## Acetylpolyamine aminohydrolase (aphA) in Pseudomonas putida

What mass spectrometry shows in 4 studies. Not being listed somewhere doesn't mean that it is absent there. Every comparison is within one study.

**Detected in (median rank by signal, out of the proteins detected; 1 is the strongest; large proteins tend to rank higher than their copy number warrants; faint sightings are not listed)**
cultured cells: rank 1000 of 2600 (3 studies, 610 to 2200)

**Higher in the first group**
engineered Pseudomonas putida KT2440 strain grown in M9 minimal medium | p-coumarate added to D-alanine and L-malate vs D-alanine and L-malate alone | quantified only in pCA + ala + mal (n=3)
Pseudomonas putida KT2440 CRISPRi strains engineered for isoprenol production | CRISPRi PP_0368+PP_0751+PP_0813 vs control strain | 3.2× (n=3)

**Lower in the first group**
engineered Pseudomonas putida KT2440 strain grown in M9 minimal medium | L-malate added to D-alanine vs D-alanine alone | quantified only in alanine (n=3)
Pseudomonas putida KT2440 cells in early exponential growth | 30 mM NaF vs no NaF in PP_3125 deletion | 2.1× (n=3)
Pseudomonas putida KT2440 cells | 0.5 uM PQQ vs DMSO, start-phase culture | 2.4× (n=4)
Pseudomonas putida KT2440 cells | 50 uM PQQ vs DMSO, start-phase culture | 3.8× (n=4)